U8 snoRNA-decapping enzyme (NUDT16), Equus caballus

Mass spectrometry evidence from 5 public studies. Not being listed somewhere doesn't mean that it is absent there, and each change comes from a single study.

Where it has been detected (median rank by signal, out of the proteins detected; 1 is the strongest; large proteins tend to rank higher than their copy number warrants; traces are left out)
* articular cartilage — rank 700 of 3000 (1 study)
* left ventricle — rank 1300 of 3600 (2 studies, 860 to 1800)
* left atrium — rank 1200 of 3100 (3 studies, 1100 to 1900)
* right atrium — rank 1600 of 3900 (2 studies, 1100 to 2000)
* right ventricle — rank 1900 of 4600 (1 study)
* deep digital flexor tendon — rank 1900 of 3900 (1 study)
* superficial digital flexor tendon — rank 2100 of 4600 (1 study)
* common digital extensor tendon — rank 2200 of 3800 (1 study)